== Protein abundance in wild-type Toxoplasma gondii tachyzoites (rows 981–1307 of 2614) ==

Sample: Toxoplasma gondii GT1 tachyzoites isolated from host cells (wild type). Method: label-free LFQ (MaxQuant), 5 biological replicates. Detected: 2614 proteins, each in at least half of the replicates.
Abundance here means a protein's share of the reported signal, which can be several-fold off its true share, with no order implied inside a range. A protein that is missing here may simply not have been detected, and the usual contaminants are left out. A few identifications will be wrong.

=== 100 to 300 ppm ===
TGGT1_201400 – Sin3-associated polypeptide SAP18
TGGT1_203240 – C2 domain-containing protein
TGGT1_203370 – Small-subunit processome Utp12 domain-containing protein
TGGT1_205740 – ER membrane protein complex subunit 1
TGGT1_207060 – Ribonucleoside-diphosphate reductase small subunit
TGGT1_209170 – Transmembrane protein
TGGT1_210408 – HMG (High mobility group) box domain-containing protein
TGGT1_210790 – Dihydroorotate dehydrogenase (quinone), mitochondrial
TGGT1_211250 – Uncharacterized protein
TGGT1_213392 – Surface antigen repeat-containing protein
TGGT1_214970 – DNA replication licensing factor MCM2
TGGT1_216050 – Tetratricopeptide repeat-containing protein
TGGT1_216620 – EF hand domain-containing protein
TGGT1_216810 – 5'-nucleotidase, C-terminal domain-containing protein
TGGT1_218250 – TAP42 family protein
TGGT1_218960 – AP2 domain transcription factor AP2XII-1
TGGT1_219170 – Uncharacterized protein
TGGT1_219860 – DNA replication licensing factor MCM6
TGGT1_220890 – Transmembrane protein
TGGT1_222100 – Uncharacterized protein
TGGT1_223000 – Dynein light chain
TGGT1_223710 – Tetratricopeptide repeat-containing protein
TGGT1_223930 – RNA recognition motif-containing protein
TGGT1_225125 – Pre-rRNA processing protein
TGGT1_225850 – Peptidase, M28 family protein
TGGT1_225940 – Immune mapped protein 2 N-terminal domain-containing protein
TGGT1_226072 – Ser/Thr phosphatase family protein
TGGT1_226550 – TBC domain containing protein
TGGT1_226860 – SAG-related sequence SRS67
TGGT1_226980 – Uncharacterized protein
TGGT1_227290 – Histone deacetylase
TGGT1_227840 – Memo family protein
TGGT1_227870 – Mitochondrial import inner membrane translocase subunit
TGGT1_229210 – Putative small nuclear ribonucleoprotein polypeptide A
TGGT1_231960 – Putative omega secalin
TGGT1_232000 – Transmembrane protein
TGGT1_232180 – UBA/TS-N domain-containing protein
TGGT1_233000 – KOW motif domain-containing protein
TGGT1_233010 – Mitogen-activated protein kinase
TGGT1_233220 – Transmembrane protein
TGGT1_234520 – Splicing factor U2AF subunit
TGGT1_235140 – Uncharacterized protein
TGGT1_235380 – Uncharacterized protein
TGGT1_236070 – Pyrroline-5-carboxylate reductase
TGGT1_237010 – RAP domain-containing protein
TGGT1_240640 – Casein kinase I
TGGT1_242660 – Vacuolar protein sorting-associated protein 35
TGGT1_242840 – Membrane protein
TGGT1_243200 – Uncharacterized protein
TGGT1_244150 – Glycerate kinase
TGGT1_244310 – Developmentally-regulated GTP-binding protein 1
TGGT1_244390 – Coatomer epsilon subunit protein
TGGT1_245450 – Uncharacterized protein
TGGT1_246550 – Aspartyl protease ASP3
TGGT1_248400 – Lactoylglutathione lyase
TGGT1_249670 – Cathepsin B
TGGT1_250340 – Centrin 2
TGGT1_250700 – Uncharacterized protein
TGGT1_251760 – Putative subunit of proteaseome activator complex
TGGT1_252360 – non-specific serine/threonine protein kinase
TGGT1_253700 – Transporter, major facilitator family protein
TGGT1_254030 – Zinc finger CDGSH-type domain-containing protein
TGGT1_256060 – Nucleosome assembly protein (Nap) protein
TGGT1_257040 – TB2/DP1, HVA22 family protein
TGGT1_258240 – Chromodomain helicase DNA binding protein CHD1/SWI2/SNF2
TGGT1_259640 – Nucleoporin autopeptidase
TGGT1_259880 – Uncharacterized protein
TGGT1_260180 – Uncharacterized protein
TGGT1_260520 – Uncharacterized protein
TGGT1_263190 – Adenylosuccinate lyase
TGGT1_263470 – ubiquitinyl hydrolase 1
TGGT1_263630 – Transmembrane protein
TGGT1_264450 – DNA topoisomerase
TGGT1_265370 – Uncharacterized protein
TGGT1_266080 – Uncharacterized protein
TGGT1_267420 – Putative mago nashi family protein 2
TGGT1_268870 – Tetratricopeptide repeat-containing protein
TGGT1_270690 – Arginyl-tRNA synthetase
TGGT1_270880 – RNA recognition motif-containing protein
TGGT1_271060 – Sec1 family protein
TGGT1_271350 – Bifunctional protein FolC subfamily protein
TGGT1_272520 – Uncharacterized protein
TGGT1_280610 – Signal recognition particle receptor alpha subunit
TGGT1_280740 – Signal peptidase complex catalytic subunit SEC11
TGGT1_285760 – Peptidyl-prolyl cis-trans isomerase
TGGT1_288210 – PUL domain-containing protein
TGGT1_290640 – DNA mismatch repair protein
TGGT1_290710 – Uncharacterized protein
TGGT1_293590 – Nodulation protein E
TGGT1_293740 – Uncharacterized protein
TGGT1_295340 – UV excision repair protein RAD23
TGGT1_297650 – Ser/Thr phosphatase family protein
TGGT1_300120 – Aminotransferase, class V superfamily protein
TGGT1_308970 – Transmembrane protein
TGGT1_309800 – RNA recognition motif-containing protein
TGGT1_310320 – Calreticulin family protein
TGGT1_310460 – Rab6
TGGT1_310860 – U5 snRNP-specific protein
TGGT1_311690 – UBA/TS-N domain-containing protein
TGGT1_313910 – RNA recognition motif 2 protein
TGGT1_314260 – Uncharacterized protein
TGGT1_314780 – Myosin G
TGGT1_314790 – Small nuclear ribonucleoprotein G
TGGT1_315750 – Uncharacterized protein
TGGT1_319570 – WD domain, G-beta repeat-containing protein
TGGT1_320100 – RNA recognition motif-containing protein
TGGT1_321640 – Cell division protein CDC48AP

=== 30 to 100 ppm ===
LSM4 – U6 snRNA-associated Sm-like protein LSm4
PSD1mt – Phosphatidylserine decarboxylase proenzyme 1, mitochondrial
TGGT1_202630 – ATP-dependent metallopeptidase HflB subfamily protein
TGGT1_202820 – Ubiquitin-conjugating enzyme subfamily protein
TGGT1_203390 – CRAL/TRIO domain-containing protein
TGGT1_203540 – Putative RNA binding protein
TGGT1_205130 – VOC domain-containing protein
TGGT1_205240 – Cleft lip and palate transmembrane protein 1 (Clptm1) protein
TGGT1_205570 – Bacterial surface antigen (D15) domain-containing protein
TGGT1_206320 – Transmembrane protein
TGGT1_209100 – PUB domain-containing protein
TGGT1_209420 – Uncharacterized protein
TGGT1_209890 – Uncharacterized protein
TGGT1_210730 – Putative ATP-dependent hsl protease ATP-binding subunit hslU
TGGT1_210800 – Putative activator of hsp90 ATPase
TGGT1_210960 – Putative replication factor C subunit 4
TGGT1_210980 – Putative alternative splicing type 3 and
TGGT1_212250 – XPG N-terminal domain-containing protein
TGGT1_212270 – Uncharacterized protein
TGGT1_215040 – HEAT repeat-containing protein
TGGT1_215420 – SNARE protein
TGGT1_216060 – Transmembrane protein
TGGT1_216220 – AP2 domain transcription factor AP2XI-5
TGGT1_216680 – Ankyrin repeat-containing protein
TGGT1_216900 – Anamorsin homolog
TGGT1_216930 – choline-phosphate cytidylyltransferase
TGGT1_217050 – ADA2-A transcriptional co-activator SAGA component
TGGT1_217600 – non-specific serine/threonine protein kinase
TGGT1_218220 – Cyclin-dependent kinase 2 homolog
TGGT1_218420 – WD domain, G-beta repeat-containing protein
TGGT1_219250 – Acetyltransferase, GNAT family protein
TGGT1_219810 – Transmembrane protein
TGGT1_220510 – Uncharacterized protein
TGGT1_221170 – CAAX prenyl protease
TGGT1_222210 – SPFH domain / Band 7 family protein
TGGT1_222360 – E3 UFM1-protein ligase 1-like N-terminal domain-containing protein
TGGT1_222850 – Stress responsive a/b barrel domain-containing protein
TGGT1_222910 – Serine/threonine-protein phosphatase PGAM5, mitochondrial
TGGT1_223485 – Uncharacterized protein
TGGT1_224050 – AP2 domain transcription factor AP2X-4
TGGT1_224580 – Splicing factor 3B subunit 4
TGGT1_225260 – DNA-directed RNA polymerase subunit
TGGT1_225790 – PDI family protein
TGGT1_226510 – Sec23/Sec24 trunk domain-containing protein
TGGT1_226580 – Transmembrane protein
TGGT1_226590 – Putative cytochrome C oxidase subunit IIa
TGGT1_226660 – Uncharacterized protein
TGGT1_227650 – Putative microtubule-associated protein RP/EB family
TGGT1_228000 – Putative splicing factor 3A subunit 2
TGGT1_228400 – WD domain, G-beta repeat-containing protein
TGGT1_229420 – Putative cytochrome c
TGGT1_229640 – Uncharacterized protein
TGGT1_230430 – Putative vesicle-associated membrane protein
TGGT1_230510 – Transmembrane protein
TGGT1_231070 – Protein kinase
TGGT1_231130 – BOS complex subunit NCLN
TGGT1_231940 – Ubiquitin-like modifier-activating enzyme 5
TGGT1_232090 – 3-hydroxyacyl-CoA dehydrogenase, NAD binding domain-containing protein
TGGT1_232190 – Sec7 domain-containing protein
TGGT1_232370 – CW-type Zinc Finger protein
TGGT1_233120 – AP2 domain transcription factor AP2VIII-2
TGGT1_233190 – SKIP/SNW domain-containing protein
TGGT1_234360 – DNA topoisomerase I
TGGT1_234610 – WD-40 repeat protein
TGGT1_235170 – Replication factor C subunit 1
TGGT1_235490 – High-temperature-induced dauer-formation protein
TGGT1_236840 – Putative zinc finger (C-x8-C-x5-C-x3-H)-2
TGGT1_236870 – Transmembrane protein
TGGT1_236890 – Transmembrane protein
TGGT1_236970 – SWI2/SNF2-containing PHD finger protein
TGGT1_237220 – DNA helicase
TGGT1_237820 – IMC sub-compartment protein ISP2
TGGT1_238180 – Putative 26s proteasome regulatory complex subunit
TGGT1_238190 – DNA-directed RNA polymerase II RPB3
TGGT1_239010 – Uncharacterized protein
TGGT1_239310 – ribose-5-phosphate isomerase
TGGT1_239400 – Uncharacterized protein
TGGT1_239620 – 5'-nucleotidase, C-terminal domain-containing protein
TGGT1_239790 – Pescadillo homolog
TGGT1_240710 – RNA recognition motif-containing protein
TGGT1_242830 – Putative XRN 5'-3' exonuclease
TGGT1_243440 – histone acetyltransferase
TGGT1_243620 – Breast carcinoma amplified sequence protein 2
TGGT1_243920 – DNA helicase
TGGT1_244370 – Putative TDC1
TGGT1_246100 – Putative phosducin
TGGT1_246170 – ARID/BRIGHT DNA binding domain-containing protein
TGGT1_246220 – LITAF domain-containing protein
TGGT1_246330 – CRAL/TRIO domain-containing protein
TGGT1_246340 – DnaJ domain-containing protein
TGGT1_246720 – Uncharacterized protein
TGGT1_247195 – Microneme protein MIC15
TGGT1_247300 – Uncharacterized protein
TGGT1_247440 – Transmembrane protein
TGGT1_248370 – Putative prefoldin subunit 6
TGGT1_248630 – Actin-related protein ARP1
TGGT1_248850 – Methionine aminopeptidase
TGGT1_249610 – MIF4G-like type 2 domain-containing protein
TGGT1_249650 – NAD(P)H-hydrate epimerase
TGGT1_249920 – diphthine methyl ester synthase
TGGT1_250880 – adenosine kinase
TGGT1_251630 – Vacuolar zinc transporter TgZnT
TGGT1_251850 – Serine/threonine-protein phosphatase
TGGT1_252510 – Vacuolar import/degradation Vid27 C-terminal domain-containing protein
TGGT1_254610 – Mitochondrial import inner membrane translocase subunit
TGGT1_254870 – Uncharacterized protein
TGGT1_255890 – monodehydroascorbate reductase (NADH)
TGGT1_256030 – Doublecortin domain-containing protein
TGGT1_256050 – Signal recognition particle 14 kDa protein
TGGT1_256980 – Glycerol-3-phosphate-acyltransferase
TGGT1_257480 – NADP-dependent succinate-semialdehyde dehydrogenase
TGGT1_257530 – Transporter, major facilitator family protein
TGGT1_257960 – mannose-1-phosphate guanylyltransferase
TGGT1_258050 – Actin like protein ALP2a
TGGT1_258090 – Uncharacterized protein
TGGT1_258360 – Rhoptry neck protein RON1
TGGT1_258462 – Transmembrane protein
TGGT1_258770 – Putative polypeptide n-acetylgalactosaminyltransferase 12
TGGT1_258930 – Peptidyl-prolyl cis-trans isomerase
TGGT1_258970 – Uncharacterized protein
TGGT1_259690 – Orotidine 5'-phosphate decarboxylase
TGGT1_261050 – Ribosomal RNA-processing protein 44
TGGT1_261080 – Kringle domain-containing protein
TGGT1_261500 – Hydrolase
TGGT1_262640 – Cg8 family protein
TGGT1_262990 – Uncharacterized protein
TGGT1_263500 – Putative vacuolar protein sorting-associated protein 26
TGGT1_264640 – Bromodomain-containing protein
TGGT1_265150 – Uncharacterized protein
TGGT1_265220 – Co-chaperone GrpE protein
TGGT1_266090 – Transmembrane protein
TGGT1_266120 – Glutathione peroxidase
TGGT1_266460 – Putative small ubiquitin family modifier
TGGT1_267050 – Hydrolase, alpha/beta fold family protein
TGGT1_267550 – Leucine-rich repeat protein LRR1
TGGT1_267620 – Multi-pass transmembrane protein
TGGT1_267740 – Transmembrane protein
TGGT1_268590 – Rhomboid-like protease
TGGT1_268760 – Uncharacterized protein
TGGT1_269200 – Putative crooked neck family 1 protein isoform 2
TGGT1_269290 – Uncharacterized protein
TGGT1_269800 – NAD(+) synthase (glutamine-hydrolyzing)
TGGT1_270640 – RNA recognition motif-containing protein
TGGT1_270865 – Putative adenylate cyclase
TGGT1_270930 – Transcription factor/nuclear export subunit 2
TGGT1_271820 – lipoate--protein ligase
TGGT1_272010 – H/ACA ribonucleoprotein complex subunit
TGGT1_272350 – mRNA export protein
TGGT1_272400 – Casein kinase II subunit beta
TGGT1_273070 – Putative GTPase activating protein for adp ribosylation factor
TGGT1_273860 – Uncharacterized protein
TGGT1_278270 – Nucleolar protein 10
TGGT1_281920 – V-type ATPase, D subunit protein
TGGT1_285850 – peptidylprolyl isomerase
TGGT1_286440 – Malic enzyme
TGGT1_286650 – Uncharacterized protein
TGGT1_287180 – Uncharacterized protein
TGGT1_288000 – Bacterial alpha-2-macroglobulin MG10 domain-containing protein
TGGT1_288680 – Endonuclease IV APN
TGGT1_289100 – Hook C-terminal domain-containing protein
TGGT1_289770 – Mu1 adaptin
TGGT1_289800 – GOLD domain-containing protein
TGGT1_289880 – Transmembrane protein
TGGT1_290030 – Transmembrane protein
TGGT1_290340 – HEAT repeat-containing protein
TGGT1_290720 – Putative vacuolar proton translocating ATPase subunit
TGGT1_290850 – WD40 repeat-containing protein SMU1
TGGT1_290920 – Oxidoreductase, 2OG-Fe(II) oxygenase family protein
TGGT1_291300 – Putative RER1 protein
TGGT1_291600 – Gamma interferon inducible lysosomal thiol reductase (GILT) protein
TGGT1_291640 – Aspartate carbamoyltransferase
TGGT1_292200 – RNA recognition motif-containing protein
TGGT1_292280 – SAG-related sequence SRS36D
TGGT1_293000 – Phosphodiesterase
TGGT1_293480 – molybdopterin adenylyltransferase
TGGT1_293900 – Sporozoite protein with an altered thrombospondin repeat SPATR
TGGT1_294010 – Threonylcarbamoyl-AMP synthase
TGGT1_294360 – Putative ubiquitin specific protease 39 isoform 2
TGGT1_294640 – Ribonucleoside-diphosphate reductase
TGGT1_294730 – Sec16 Sec23-binding domain-containing protein
TGGT1_298630 – Vacuolar transporter chaperone VTC2
TGGT1_299110 – Cleft lip and palate transmembrane protein 1 (Clptm1) protein
TGGT1_301120 – Acetyl-CoA acetyltransferase
TGGT1_301420 – Spindle assembly abnormal protein 6 N-terminal domain-containing protein
TGGT1_304500 – Transmembrane protein
TGGT1_304680 – Ubiquitin family protein
TGGT1_305030 – Ribokinase
TGGT1_305240 – XPA binding protein 2 family protein
TGGT1_305450 – Acetyltransferase, GNAT family protein
TGGT1_305510 – Uncharacterized protein
TGGT1_305780 – Putative 5'-3' exoribonuclease
TGGT1_308000 – Gpi16 subunit, GPI transamidase component protein
TGGT1_308870 – C3H1-type domain-containing protein
TGGT1_309140 – Transducin beta-like protein TBL1
TGGT1_309265 – Oxidoreductase, short chain dehydrogenase/reductase family protein
TGGT1_309570 – DEAD/DEAH box helicase domain-containing protein
TGGT1_310060 – Small nuclease
TGGT1_310360 – Transmembrane protein
TGGT1_310430A – Hsp90 domain-containing protein
TGGT1_310760 – protein-serine/threonine phosphatase
TGGT1_311110 – Ubiquitin-fold modifier 1
TGGT1_311160 – PWI domain-containing protein
TGGT1_312050 – Putative small GTPase Rab2
TGGT1_312100 – P-type Cu(+) transporter
TGGT1_313440 – Transmembrane protein
TGGT1_313560 – Putative 60S ribosomal protein L7a
TGGT1_314480 – Uncharacterized protein
TGGT1_314750 – Ribosomal L1p/L10e family protein
TGGT1_314830 – Splicing factor subunit
TGGT1_314860 – Branchpoint-bridging protein
TGGT1_315670 – HEAT repeat-containing protein
TGGT1_315780 – Putative myosin regulatory light chain
TGGT1_315930 – Putative integral membrane protein, DUF56 family protein
TGGT1_316140 – Reactive oxygen species modulator 1
TGGT1_316900 – Sas10 C-terminal domain-containing protein
TGGT1_318140 – SART-1 family protein
TGGT1_320140 – Putative ubiquinol-cytochrome c reductase hinge protein
TGGT1_320480 – Rab11b
TGGT1_361650 – Proteasome/cyclosome repeat protein
TGGT1_411590 – Nucleoside-triphosphatase